# Polar metabolites of undisturbed mouse hippocampus at mid rest phase (HILIC, positive ion mode)

Hippocampus was dissected from mice left undisturbed until six hours after lights on, the middle of the mouse rest phase. Polar metabolites were extracted in cold aqueous methanol and measured by hydrophilic interaction chromatography with mass spectrometry in positive ion mode. This tissue serves as the normal-sleep reference in a study of sickness and recovery sleep.

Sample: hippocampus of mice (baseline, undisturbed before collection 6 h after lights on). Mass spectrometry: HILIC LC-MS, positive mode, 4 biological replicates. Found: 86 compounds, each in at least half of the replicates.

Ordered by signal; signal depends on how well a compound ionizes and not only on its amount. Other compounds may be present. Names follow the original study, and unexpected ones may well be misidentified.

1. Creatine
2. Glutamine
3. GABA
4. Glutamic acid
5. Taurine
6. N-Acetylaspartic acid
7. Adenosine
8. Carnitine
9. Acetylcarnitine
10. Nicotinamide
11. Glutathione
12. Aspartic acid
13. Proline
14. Choline
15. AMP
16. Betaine
17. Threonine
18. Creatinine
19. Leucine
20. Hypoxanthine
21. Phenylalanine
22. Methionine
23. Histidine
24. Alanine
25. Tyrosine
26. Acetylcholine
27. Serine
28. Isoleucine
29. N-Acetylaspartylglutamic acid
30. Inosine
31. Arginine
32. Carnosine
33. NAD+
34. N6,N6,N6-Trimethyllysine
35. Citrulline
36. N-Acetylornithine
37. Cytidine
38. Tryptophan
39. Pipecolic acid
40. Lysine
41. Anthranilic acid
42. CAR 3:0
43. CDP-choline
44. S-Adenosylmethionine
45. Aminoadipic acid
46. Glycine
47. gamma-Glutamylglutamic acid
48. CAR 16:0
49. 1-Methylnicotinamide
50. Imidazolelactic acid
51. Methylimidazoleacetic acid
52. N-Acetylglutamic acid
53. 3-Methylhistidine
54. N-Acetylarginine
55. 4-Guanidinobutyric acid
56. Cytosine
57. UDP-N-acetylglucosamine
58. Ergothioneine
59. SDMA
60. Saccharopine
61. N6-Acetyllysine
62. Epinephrine
63. Argininosuccinic acid
64. S-Adenosylhomocysteine
65. Trigonelline
66. Methionine sulfoxide
67. 3'-AMP
68. Pyridoxamine 5'-phosphate
69. Guanine
70. 5'-Methylthioadenosine
71. 7-Methylguanine
72. Uracil
73. Glutathione disulfide
74. S1P
75. Dopamine
76. N-Acetyllactosamine
77. 5-Hydroxyindoleacetic acid
78. GDP
79. Glucosamine
80. 5-Methoxysalicylic acid
81. NMN
82. myo-Inositol
83. FAD
84. CAR 6:0
85. dAMP
86. GTP

The profile is dominated by creatine, glutamine, the neurotransmitters GABA and glutamate, taurine and N-acetylaspartate. Adenosine and AMP are prominent, which may partly reflect ATP breakdown after death.